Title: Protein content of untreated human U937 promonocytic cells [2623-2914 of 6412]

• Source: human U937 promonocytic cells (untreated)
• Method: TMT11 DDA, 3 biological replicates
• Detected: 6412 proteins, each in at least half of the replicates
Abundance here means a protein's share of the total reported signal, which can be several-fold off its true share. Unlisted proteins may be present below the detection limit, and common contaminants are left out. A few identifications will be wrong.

2623. TRIAP1  54 ppm
2624. MGST3  54 ppm
2625. IVD  54 ppm
2626. KRI1  54 ppm
2627. EXOSC6  54 ppm
2628. PHF3  53 ppm
2629. EXOC5  53 ppm
2630. PLCB2  53 ppm
2631. PAAF1  53 ppm
2632. SNRPD1  53 ppm
2633. POLR3A  53 ppm
2634. HOOK3  53 ppm
2635. COPS7A  53 ppm
2636. GGT1  53 ppm
2637. PGK2  53 ppm
2638. TRIP12  53 ppm
2639. PPP2R1B  53 ppm
2640. THOC6  53 ppm
2641. SNUPN  53 ppm
2642. KIAA1143  53 ppm
2643. BRCC3  53 ppm
2644. ANKRD44  53 ppm
2645. CFAP298  53 ppm
2646. CXorf38  53 ppm
2647. GNG5  53 ppm
2648. SQSTM1  53 ppm
2649. PNISR  53 ppm
2650. CLYBL  53 ppm
2651. DR1  53 ppm
2652. PXK  53 ppm
2653. GNAQ  53 ppm
2654. ICAM3  53 ppm
2655. ATP6V1D  53 ppm
2656. PAM16  53 ppm
2657. IMPA2  53 ppm
2658. TRMT112  53 ppm
2659. CCDC43  52 ppm
2660. HECTD1  52 ppm
2661. INTS10  52 ppm
2662. NDUFV2  52 ppm
2663. CAMK2G  52 ppm
2664. MVD  52 ppm
2665. C17orf75  52 ppm
2666. TRIM21  52 ppm
2667. BICD2  52 ppm
2668. ZZEF1  52 ppm
2669. STUB1  52 ppm
2670. DDX19B  52 ppm
2671. ARHGEF18  52 ppm
2672. NDUFA8  52 ppm
2673. VPS26B  52 ppm
2674. UBE4B  52 ppm
2675. RPS27L  52 ppm
2676. LSM3  52 ppm
2677. STIM1  52 ppm
2678. PPAN  52 ppm
2679. EML2  52 ppm
2680. RAP1A  52 ppm
2681. AAR2  51 ppm
2682. RBBP5  51 ppm
2683. SHOC2  51 ppm
2684. SPAST  51 ppm
2685. MRPS26  51 ppm
2686. RIDA  51 ppm
2687. PRKACA  51 ppm
2688. POGZ  51 ppm
2689. ANO6  51 ppm
2690. NIF3L1  51 ppm
2691. WDR46  51 ppm
2692. WDR4  51 ppm
2693. EXOSC1  51 ppm
2694. FHIP2A  51 ppm
2695. SULT1A1  51 ppm
2696. DCP1A  51 ppm
2697. DNAJC1  51 ppm
2698. DCUN1D1  51 ppm
2699. EPB41L3  51 ppm
2700. MMAB  51 ppm
2701. GPATCH11  50 ppm
2702. PURA  50 ppm
2703. SUZ12  50 ppm
2704. PTGES2  50 ppm
2705. TRIM56  50 ppm
2706. SP100  50 ppm
2707. PTRHD1  50 ppm
2708. ITGAL  50 ppm
2709. ZC3HC1  50 ppm
2710. PLD3  50 ppm
2711. DDX54  50 ppm
2712. CD2BP2  50 ppm
2713. RALB  50 ppm
2714. PPP4R1  50 ppm
2715. GRSF1  50 ppm
2716. ELMO2  50 ppm
2717. IKBKG  50 ppm
2718. HYPK  50 ppm
2719. ARMC1  50 ppm
2720. AP2A2  50 ppm
2721. ZC3H11A  50 ppm
2722. CPPED1  50 ppm
2723. CRLF3  50 ppm
2724. PPP2R5D  50 ppm
2725. ARID1B  50 ppm
2726. GRN  49 ppm
2727. YTHDF1  49 ppm
2728. DDX47  49 ppm
2729. CEP55  49 ppm
2730. CIT  49 ppm
2731. UBE2L6  49 ppm
2732. JAK3  49 ppm
2733. FLYWCH2  49 ppm
2734. DIABLO  49 ppm
2735. ACOT9  49 ppm
2736. MTPAP  49 ppm
2737. HLA-C  49 ppm
2738. MEPCE  49 ppm
2739. MX2  49 ppm
2740. CCDC51  49 ppm
2741. KAT8  49 ppm
2742. CAPZA2  49 ppm
2743. PPP1R21  49 ppm
2744. VPS33B  49 ppm
2745. SCAF11  49 ppm
2746. DNAJB6  49 ppm
2747. ASCC2  49 ppm
2748. CELF1  49 ppm
2749. ASF1B  48 ppm
2750. GPATCH4  48 ppm
2751. MIPEP  48 ppm
2752. REXO4  48 ppm
2753. PCLAF  48 ppm
2754. CHD3  48 ppm
2755. MED14  48 ppm
2756. CUTC  48 ppm
2757. NUDT3  48 ppm
2758. RPRD1A  48 ppm
2759. STX12  48 ppm
2760. ACSF3  48 ppm
2761. FAM98A  48 ppm
2762. WIPI2  48 ppm
2763. ITPR1  48 ppm
2764. MRPL45  48 ppm
2765. RABL6  48 ppm
2766. PIP4K2A  48 ppm
2767. POLR2C  48 ppm
2768. PPP3R1  48 ppm
2769. BROX  48 ppm
2770. ANAPC5  48 ppm
2771. IRAK4  48 ppm
2772. SPCS3  48 ppm
2773. GLTP  47 ppm
2774. TMA16  47 ppm
2775. ACYP1  47 ppm
2776. NQO1  47 ppm
2777. LEMD3  47 ppm
2778. GLA  47 ppm
2779. UBE3C  47 ppm
2780. TTK  47 ppm
2781. PATL1  47 ppm
2782. COG5  47 ppm
2783. MRPS18A  47 ppm
2784. UAP1  47 ppm
2785. TP53RK  47 ppm
2786. ZC3H8  47 ppm
2787. DDB2  47 ppm
2788. CDC16  47 ppm
2789. TAPBP  47 ppm
2790. EMC7  47 ppm
2791. COMMD4  47 ppm
2792. FAHD2A  47 ppm
2793. NUDT1  47 ppm
2794. PHIP  47 ppm
2795. WDR55  47 ppm
2796. TES  46 ppm
2797. MAPKAPK2  46 ppm
2798. HMGN5  46 ppm
2799. BABAM1  46 ppm
2800. TATDN1  46 ppm
2801. PUM2  46 ppm
2802. INCENP  46 ppm
2803. AKAP17A  46 ppm
2804. TAB1  46 ppm
2805. AACS  46 ppm
2806. UBXN6  46 ppm
2807. PLEKHO2  46 ppm
2808. FBXO22  46 ppm
2809. SMAD2  46 ppm
2810. ZMYND8  46 ppm
2811. HACD3  46 ppm
2812. CLPTM1  46 ppm
2813. GNPDA1  46 ppm
2814. CNOT9  46 ppm
2815. WDR6  46 ppm
2816. STK38  46 ppm
2817. EPN1  46 ppm
2818. POFUT1  46 ppm
2819. SNRPE  46 ppm
2820. GTF3C2  46 ppm
2821. DDRGK1  46 ppm
2822. STAM  46 ppm
2823. AAMP  46 ppm
2824. RUNX1  46 ppm
2825. PREB  45 ppm
2826. GFUS  45 ppm
2827. PPP1R2  45 ppm
2828. RARS2  45 ppm
2829. HARS2  45 ppm
2830. MRPL58  45 ppm
2831. CTCF  45 ppm
2832. NDUFB6  45 ppm
2833. POLE4  45 ppm
2834. ZNF622  45 ppm
2835. DIS3L2  45 ppm
2836. SFSWAP  45 ppm
2837. PNKP  45 ppm
2838. HACL1  45 ppm
2839. TRAF3IP3  45 ppm
2840. ZCCHC3  45 ppm
2841. STX4  45 ppm
2842. FIS1  45 ppm
2843. PIH1D1  45 ppm
2844. NELFE  45 ppm
2845. ARMC10  45 ppm
2846. C1orf52  45 ppm
2847. POLRMT  45 ppm
2848. CASP3  45 ppm
2849. ZNF318  45 ppm
2850. TSC22D4  45 ppm
2851. DOK2  45 ppm
2852. GSK3A  44 ppm
2853. NSRP1  44 ppm
2854. SCLY  44 ppm
2855. DHX8  44 ppm
2856. GTF2E1  44 ppm
2857. MRPL22  44 ppm
2858. UBE2G1  44 ppm
2859. DOK3  44 ppm
2860. COPS7B  44 ppm
2861. DARS2  44 ppm
2862. BUD23  44 ppm
2863. SZRD1  44 ppm
2864. TBC1D10B  44 ppm
2865. IRF3  44 ppm
2866. CCNT1  44 ppm
2867. GINS4  44 ppm
2868. PXN  44 ppm
2869. MED1  44 ppm
2870. FTSJ1  44 ppm
2871. CCNB2  44 ppm
2872. EIPR1  44 ppm
2873. QTRT2  44 ppm
2874. UBASH3B  44 ppm
2875. STK3  44 ppm
2876. H1-1  44 ppm
2877. GPATCH8  44 ppm
2878. MBD2  44 ppm
2879. SPIN1  44 ppm
2880. HERC4  44 ppm
2881. EHMT1  44 ppm
2882. ASF1A  44 ppm
2883. PPIL3  44 ppm
2884. CCDC9  44 ppm
2885. FUNDC2  44 ppm
2886. CAST  44 ppm
2887. TRMT1  44 ppm
2888. SDSL  43 ppm
2889. NRBP1  43 ppm
2890. CKAP2  43 ppm
2891. SMAP1  43 ppm
2892. ANKLE2  43 ppm
2893. MRPS23  43 ppm
2894. EXOSC3  43 ppm
2895. KAT7  43 ppm
2896. CISD1  43 ppm
2897. NDUFS8  43 ppm
2898. ARID3A  43 ppm
2899. SRFBP1  43 ppm
2900. PC  43 ppm
2901. MARCKSL1  43 ppm
2902. DGKZ  43 ppm
2903. NDUFB11  43 ppm
2904. MRPS28  43 ppm
2905. EXOC8  43 ppm
2906. DOK1  43 ppm
2907. ERLEC1  43 ppm
2908. CIAO2A  43 ppm
2909. XRN1  43 ppm
2910. CDK11B  43 ppm
2911. COX15  43 ppm
2912. TBC1D2B  43 ppm
2913. AKT2  43 ppm
2914. POGLUT1  43 ppm